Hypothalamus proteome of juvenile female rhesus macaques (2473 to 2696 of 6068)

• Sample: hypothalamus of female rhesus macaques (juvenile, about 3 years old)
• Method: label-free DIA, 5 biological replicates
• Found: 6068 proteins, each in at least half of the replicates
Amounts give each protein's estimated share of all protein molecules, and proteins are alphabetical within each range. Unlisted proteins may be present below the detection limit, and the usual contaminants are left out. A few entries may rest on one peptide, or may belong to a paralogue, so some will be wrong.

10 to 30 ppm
• A0A1D5Q3J7
• A0A1D5Q3R0
• A0A1D5Q699
• A0A1D5Q933
• A0A1D5QD61
• A0A1D5QDE4
• A0A1D5QDL5
• A0A1D5QE69
• A0A1D5QEU0
• A0A1D5QFW7
• A0A1D5QL88
• A0A1D5QMF5
• A0A1D5QPX1
• A0A1D5QTK4
• A0A1D5QVR9
• A0A1D5QWM5
• A0A1D5QX89
• A0A1D5R1D3
• A0A1D5R792
• A0A1D5R9T0
• A0A1D5RII2
• A0A1D5RJA5
• Pituitary adenylate cyclase-activating polypeptide type I receptor (ADCYAP1R1) [A0A1D5RC98]
• Adenylosuccinate lyase (ADSL) [H9F8L9]
• Arf-GAP with GTPase, ANK repeat and PH domain-containing protein 1 (AGAP1) [F7HJG4]
• Aldo-keto reductase family 1 member A1 (AKR1A1) [G7MGP9]
• Ankyrin repeat domain containing 50 (ANKRD50) [F7H1K0]
• Annexin (ANXA3) [F6Z8Y2]
• Apoptosis inhibitor 5 (API5) [A0A1D5R2W1]
• ADP-ribosylation factor 6 (ARF6) [F6RLV0]
• Rho GTPase-activating protein 26 (ARHGAP26) [F6VDT1]
• V-type proton ATPase proteolipid subunit (ATP6V0C) [F6QD23]
• Ataxin-10 (ATXN10) [F7EVE9]
• BAG family molecular chaperone regulator 5 (BAG5) [F6PND4]
• D-beta-hydroxybutyrate dehydrogenase, mitochondrial (BDH1) [G7MKG3]
• BLOC-1-related complex subunit 7 (BORCS7) [G7N115]
• Basic leucine zipper and W2 domains 1 (BZW1) [F6ZFX8]
• Voltage-dependent L-type calcium channel subunit beta-3 (CACNB3) [A0A1D5Q085]
• 3-oxoacyl-[acyl-carrier-protein] reductase (CBR4) [G7MSA6]
• Cystathionine beta-synthase (CBS) [F7H3T2]
• Coiled-coil domain containing 124 (CCDC124) [A0A1D5QAG8]
• Coiled-coil domain-containing protein 22 (CCDC22) [F7FCZ3]
• Cholecystokinin (CCK) [F6QMJ5]
• Cyclin Y (CCNY) [I0FLH7]
• Complement decay-accelerating factor (CD55) [Q9MYJ3]
• cyclin-dependent kinase (CDK18) [F6Z598]
• CUGBP Elav-like family member 4 (CELF4) [F7F8E1]
• Centromere protein V (CENPV) [H9Z660]
• Methylosome subunit pICln (CLNS1A) [A0A1D5QSS3]
• ATP-dependent Clp protease proteolytic subunit (CLPP) [F6YQ20]
• Citramalyl-CoA lyase, mitochondrial (CLYBL) [F7ETT5]
• Cordon-bleu WH2 repeat protein (COBL) [A0A1D5QFP2]
• Coatomer subunit beta (COPB1) [G7NDV5]
• Coatomer subunit gamma (COPG1) [F6Z238]
• Protein cereblon (CRBN) [A0A1D5R5B6]
• Cleavage stimulation factor subunit 3 (CSTF3) [F7GX05]
• Cytoplasmic FMR1-interacting protein 1 isoform a (CYFIP1) [H9F9R7]
• Cytochrome P450 4X1 (CYP4X1) [H9F2H6]
• CYFIP related Rac1 interactor A (CYRIA) [F6UFH8]
• RNA helicase (DDX19A) [F6RXY4]
• ATP-dependent RNA helicase DHX15 (DHX15) [F6YQX3]
• Dickkopf-related protein 3 (DKK3) [F6WNA0]
• DnaJ heat shock protein family (Hsp40) member B6 (DNAJB6) [A0A1D5Q434]
• Mitochondrial import inner membrane translocase subunit TIM14 (DNAJC19) [F7H8X3]
• Delta(3)-Delta(2)-enoyl-CoA isomerase (ECI2) [F7HIZ2]
• Ephrin-B3 (EFNB3) [G7NIH1]
• Protein EFR3 homolog A (EFR3A) [H9FRT5]
• Protein EFR3 homolog B (EFR3B) [H9FRJ3]
• Serine/arginine-rich splicing factor 10 (EGK_00378) [G7MHN1]
• Ras-related GTP-binding protein (EGK_00589) [G7MFY5]
• Phosphopantothenate--cysteine ligase (EGK_00637) [G7MGC6]
• Torsin-1A-interacting protein 1 (EGK_01892) [G7MF61]
• 2-amino-3-ketobutyrate coenzyme A ligase, mitochondrial (EGK_03025) [G7N3T5]
• Ethanolamine kinase (EGK_03208) [G7N4F7]
• Thioredoxin reductase 1, cytoplasmic (EGK_04130) [G7N5B1]
• Glycolipid transfer protein (EGK_04169) [G7N5F7]
• Contactin-associated protein-like 5 (EGK_05759) [G7NB34]
• E3 ubiquitin-protein ligase (EGK_11359) [F7G2R1]
• RING-box protein 2 (EGK_12043) [G7MJL9]
• Nicotinamide phosphoribosyltransferase (EGK_14023) [G7MM33]
• Disintegrin and metalloproteinase domain-containing protein 10 (EGK_17531) [G7MXJ7]
• Sec1 family domain-containing protein 1 (EGK_21421) [G8F171]
• Eukaryotic translation initiation factor 3 subunit I (EIF3I) [H9G180]
• Epoxide hydrolase (EPHX1) [F6XTA5]
• 2-oxoisovalerate dehydrogenase subunit alpha (ERICH4) [F6Z1E5]
• Exocyst complex component 1 (EXOC1) [F7F541]
• Exocyst complex component 7 (EXOC7) [H9FRW4]
• Exocyst complex component 8 (EXOC8) [F7BWL3]
• Anti-quaternary epitope monoclonal antibody light chain (F1D888)
• F6PTJ8
• F6SQZ8
• F6T624
• F6TFA1
• F6V585
• F6VVC2
• F6WI08
• F6XVG6
• F6XX70
• F6ZZM5
• F7F4P7
• F7FEL4
• F7GWY2
• F7GZF7
• F7H455
• F7HGX9
• F7HSA4
• F7HTP1
• FGFR1 onco partner 2 (FGFR1OP2) [H9EN32]
• FGGY carbohydrate kinase domain-containing protein (FGGY) [H9EZY6]
• Bis(5'-adenosyl)-triphosphatase (FHIT) [F6TCB7]
• Protein flightless-1 homolog (FLII) [A0A1D5RH73]
• RING-type E3 ubiquitin transferase (FSD1L) [A0A1D5QBB4]
• Tissue alpha-L-fucosidase (FUCA1) [F6Z3H3]
• G7MVQ3
• Lysosomal alpha-glucosidase (GAA) [F7AD90]
• Golgi associated, gamma adaptin ear containing, ARF binding protein 3 (GGA3) [A0A1D5R6S9]
• Golgi membrane protein 1 (GOLM1) [F7FX41]
• Alanine aminotransferase 1 (GPT) [F6TEF9]
• alanine transaminase (GPT2) [F7FK03]
• G protein-coupled receptor kinase (GRK2) [H9FQI5]
• maleylacetoacetate isomerase (GSTZ1) [A0A1D5QIL3]
• H9FN79
• H9FUN4
• Haloacid dehalogenase-like hydrolase domain-containing 5 (HDHD5) [F6S2T2]
• Vigilin (HDLBP) [F6R400]
• Hydroxymethylglutaryl-CoA synthase (HMGCS1) [F7HQ90]
• Heteroous nuclear ribonucleoprotein L like (HNRNPLL) [F7C5X1]
• Protein Hook homolog 3 (HOOK3) [F7GTC3]
• 17-beta-hydroxysteroid dehydrogenase type 6 (HSD17B6) [F7A368]
• Serine protease HTRA1 (HTRA1) [H9FX91]
• Phosphatidylinositol 3,4,5-trisphosphate 5-phosphatase 2 (INPPL1) [H9F5V6]
• Importin-11 (IPO11) [F6VU09]
• Inosine triphosphate pyrophosphatase (ITPA) [F6QR76]
• Lipase (LIPA) [F7EC56]
• RNA-binding protein 14 (LOC106992427) [G7NC47]
• E3 ubiquitin-protein ligase HERC2 (LOC712294) [F6V4X1]
• LysM and putative peptidoglycan-binding domain-containing protein 2 (LYSMD2) [H9FSH5]
• mitogen-activated protein kinase kinase (MAP2K6) [A0A1D5RHD1]
• non-specific serine/threonine protein kinase (MINK1) [F6PPK1]
• Malonyl-CoA decarboxylase, mitochondrial (MLYCD) [F7A0H2]
• Phosphatidylinositol-3,5-bisphosphate 3-phosphatase MTMR2 (MTMR2) [F6W5A0]
• MTSS1-like protein (MTSS1L) [H9G1T6]
• N-alpha-acetyltransferase 15, NatA auxiliary subunit (NAA15) [I0FGK4]
• NEDD8-activating enzyme E1 regulatory subunit (NAE1) [F6RFF8]
• NADH-ubiquinone oxidoreductase chain 1 (ND1) [A0A088CFX2]
• Cysteine desulfurase (NFS1) [F7CHF9]
• Neuroligin 3 (NLGN3) [G7NRV3]
• Nucleolar protein 3 (NOL3) [F6UJ43]
• Nuclear receptor interacting protein 2 (NRIP2) [A0A1D5RGW8]
• Nucleobindin-1 (NUCB1) [I2CTR7]
• Inositol polyphosphate 5-phosphatase OCRL (OCRL) [F7EWY7]
• Osteoclast-stimulating factor 1 (OSTF1) [F7D3T7]
• Protocadherin 1 (PCDH1) [A0A1D5QHG9]
• Phosphodiesterase (PDE4B) [F6QKH9]
• Proenkephalin-B (PDYN) [F6R267]
• Peroxisomal membrane protein PEX14 (PEX14) [F7FS99]
• Phosphoglucomutase 5 (PGM5) [F7HU87]
• PRKCA-binding protein (PICK1) [A0A1D5QLH0]
• Pleckstrin homology domain containing B1 (PLEKHB1) [A0A1D5Q1E7]
• Phospholipid scramblase (PLSCR3) [F6U2A9]
• Phosphomannomutase (PMM2) [A0A1D5QBK6]
• PNMA-like protein 2 (PNMAL2) [H9FXL6]
• DNA-directed RNA polymerase subunit (POLR2A) [A0A1D5RJ13]
• Amidophosphoribosyltransferase (PPAT) [F7GPV9]
• Protein phosphatase 1 regulatory subunit 1A (PPP1R1A) [F7H8B4]
• Protein arginine N-methyltransferase 2 (PRMT2) [F7ANL3]
• Proline rich 36 (PRR36) [F7AVI8]
• Hypoxanthine phosphoribosyltransferase (PRTFDC1) [F6YAY4]
• PH and SEC7 domain-containing protein 3 isoform b (PSD3) [F6PKT2]
• Proteasome subunit beta (PSMB3) [F7EIY0]
• Prostaglandin E synthase 2 (PTGES2) [F7HPE9]
• Prostaglandin G/H synthase 1 (PTGS1) [A0A1D5Q8P3]
• protein-tyrosine-phosphatase (PTPN5) [F7DT35]
• Rab11 family-interacting protein 5 (RAB11FIP5) [H9FSR0]
• small monomeric GTPase (RAB9A) [F6Z6I1]
• RALY heteroous nuclear ribonucleoprotein (RALY) [F7EG42]
• RNA-binding protein 8A (RBM8A) [F7GPQ9]
• Calcipressin-2 (RCAN2) [A0A1D5QLE5]
• RAB11-binding protein RELCH (RELCH) [F6WEJ9]
• Regulator of G protein signaling 14 (RGS14) [F7G1B1]
• Mitochondrial Rho GTPase (RHOT2) [F6RI93]
• Leucine-rich repeat-containing protein 16C (RLTPR) [H9FFB5]
• Regulator of microtubule dynamics protein 1 (RMDN1) [A0A1D5RC37]
• E3 ubiquitin-protein ligase RNF126 (RNF126) [A0A1D5RL18]
• 60S ribosomal protein L26-like 1 (RPL26L1) [F6V6Z8]
• RUN and SH3 domain containing 1 (RUSC1) [F7FI11]
• Serine--tRNA ligase, mitochondrial (SARS2) [H9EXI9]
• Protein SCAI (SCAI) [A0A1D5Q8V0]
• Protein transport protein SEC23 (SEC23A) [A0A1D5QES3]
• Histone-lysine N-methyltransferase SETD7 (SETD7) [A0A1D5R2S6]
• Splicing factor 3B subunit 3 (SF3B3) [G7NQQ5]
• Mitochondrial carnitine/acylcarnitine carrier protein (SLC25A20) [F6Q4M5]
• Mitochondrial uncoupling protein 4 (SLC25A27) [F6QG76]
• Na(+)/H(+) exchange regulatory cofactor NHE-RF2 isoform a (SLC9A3R2) [H9F4U9]
• SWI/SNF-related matrix-associated actin-dependent regulator of chromatin subfamily E member 1 (SMARCE1) [A0A1D5QFB4]
• Sorting nexin-2 (SNX2) [F7CPF6]
• Vinexin (SORBS3) [F7BB11]
• Sortilin (SORT1) [F6VLF7]
• C-Jun-amino-terminal kinase-interacting protein 4 (SPAG9) [F6YGG7]
• Signal recognition particle subunit SRP68 (SRP68) [F7D5D4]
• Serine/threonine-protein kinase 24 (STK24) [F7H3J5]
• Dolichyl-diphosphooligosaccharide--protein glycosyltransferase subunit STT3B (STT3B) [F6UAJ8]
• Synaptic vesicle glycoprotein 2C (SV2C) [F7GQK5]
• Synaptotagmin 6 (SYT6) [A0A1D5QDA4]
• Transcription elongation factor A like 6 (TCEAL6) [F6V1R2]
• Thimet oligopeptidase (THOP1) [H9FZ26]
• Thyroid hormone receptor associated protein 3 (THRAP3) [F7GNF6]
• Calcium load-activated calcium channel (TMCO1) [H9YVU9]
• Transmembrane protein 245 (TMEM245) [F6YZK4]
• Mitochondrial import receptor subunit TOM22 homolog (TOMM22) [F6YG80]
• non-specific serine/threonine protein kinase (TP53RK) [G7N4L7]
• Tropomyosin 2 (TPM2) [F7GSX6]
• Trafficking protein particle complex subunit 6B (TRAPPC6B) [A0A1D5Q1H0]
• Tumor susceptibility 101 (TSG101) [F7GPU5]
• Tetratricopeptide repeat protein 1 (TTC1) [F7AF32]
• Transthyretin (TTR) [A0A1D5QXZ0]
• Thioredoxin, mitochondrial (TXN2) [G7N3Q8]
• ubiquitinyl hydrolase 1 (UCHL5) [F7AQA8]
• Ubiquitin-fold modifier 1 (UFM1) [F6VE95]
• ubiquitinyl hydrolase 1 (USP12) [A0A1D5QHN7]
• Vacuolar protein-sorting-associated protein 25 (VPS25) [F6UGE3]
• Wiskott-Aldrich syndrome protein family member (WASF2) [F7E520]
• WW domain-binding protein 11 (WBP11) [F6S9X4]
• Zinc finger protein 428 (ZNF428) [F6Q7R5]